UMPS, Uridine monophosphate synthetase in Chlorocebus sabaeus [A0A0D9R5Z1]

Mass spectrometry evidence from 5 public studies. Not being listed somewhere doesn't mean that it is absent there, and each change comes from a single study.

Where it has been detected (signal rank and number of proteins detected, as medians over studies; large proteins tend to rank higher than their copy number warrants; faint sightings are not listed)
- Vero E6 cells | rank 660 of 5100 (2 studies, 360 to 960)
- Vero E6 cells (Chlorocebus sabaeus with Severe acute respiratory syndrome coronavirus 2) | rank 900 of 4300 (4 studies, 400 to 1400)
- COS-7 cells | rank 3000 of 7900 (1 study)